== PRXIIF, Peroxiredoxin-2F, mitochondrial, Arabidopsis thaliana [Q9M7T0] ==

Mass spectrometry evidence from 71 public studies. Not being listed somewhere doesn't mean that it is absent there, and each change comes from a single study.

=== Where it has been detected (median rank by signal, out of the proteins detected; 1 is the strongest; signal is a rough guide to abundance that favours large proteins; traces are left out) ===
* cultured cells | #260 of 3500 (3 studies, 180 to 460)
* seed | #170 of 1400 (3 studies, 130 to 630)
* whole plant | #440 of 4600 (5 studies, 250 to 780)
* leaf trichomes | #200 of 940 (1 study)
* leaf epidermis (Arabidopsis thaliana with Fusarium graminearum) | #420 of 3600 (1 study)
* mature pollen | #430 of 3700 (1 study)
* dry seed | #370 of 2800 (1 study)
* cell suspension culture | #510 of 4800 (1 study)
* seedling | #510 of 3900 (20 studies, middle half 400 to 700)
* leaf epidermis | #550 of 3700 (1 study)
* leaf | #470 of 2100 (17 studies, middle half 350 to 520)
* rosette | #630 of 3100 (4 studies, 510 to 940)
* seedling (Arabidopsis thaliana with Actinacidiphila cocklensis) | #730 of 2400 (1 study)
* seedling (Arabidopsis thaliana with Actinacidiphila bryophytorum) | #770 of 2400 (1 study)
* shoot | #1100 of 4100 (6 studies, 200 to 2100)
* embryo | #820 of 1900 (1 study)
* root | #1300 of 4800 (7 studies, 180 to 2400)

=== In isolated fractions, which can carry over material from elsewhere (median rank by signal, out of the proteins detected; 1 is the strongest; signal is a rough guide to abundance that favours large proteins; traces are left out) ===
* pollen, mitochondria | #77 of 880 (1 study)
* cell suspension culture, soluble fraction | #210 of 6000 (1 study)
* seed, monosomes | #360 of 6300 (1 study)
* germinating seed, heat-stable proteome | #120 of 490 (1 study)
* hypocotyl, cytosol | #290 of 2900 (1 study)
* seedling, heat-stable proteome | #150 of 650 (1 study)
* chloroplasts | #470 of 3700 (1 study)
* leaf, thylakoid membranes | #290 of 1100 (1 study)
* seed, polysomes | #680 of 5300 (1 study)

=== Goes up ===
* whole Arabidopsis thaliana plants | var1-1 mutant vs wild type, under cold stress at 12 °C | 2.4× (n=3)
* Arabidopsis thaliana Col-0 plants | carbon starvation vs control with carbon | 1.5× (n=4)
* Arabidopsis thaliana plants | carbon starvation vs control with carbon, in atg7 knockout | 1.7× (n=4)
* Arabidopsis thaliana plants | carbon starvation vs control with carbon, in atg8 nine-gene mutant | 1.6× (n=4)

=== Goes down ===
* leaves of 5-week-old Arabidopsis thaliana Col-0 plants | 8 h high light vs normal light | 1.6× (n=4)

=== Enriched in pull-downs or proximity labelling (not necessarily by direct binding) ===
* mitochondria from flower buds of Arabidopsis thaliana expressing the IMTACT construct | IMTACT affinity-purified vs crude mitochondrial fraction, flower buds | 1.8× (n=4)
* streptavidin pull-downs of mitochondria from Arabidopsis thaliana root cell cultures | MTF BirA mitochondrial pull-down vs wild-type control pull-down | 3.2× (n=3)
* mRACE affinity purifications from Arabidopsis thaliana root cultures | mRACE pull-down of MTF-labelled mitochondria vs wild-type negative control, root cultures | 3.2× (n=3)
* mRACE affinity purifications from seedlings of Arabidopsis thaliana | mRACE pull-down of MTF-labelled mitochondria vs wild-type negative control, seedlings | 2.7× (n=4)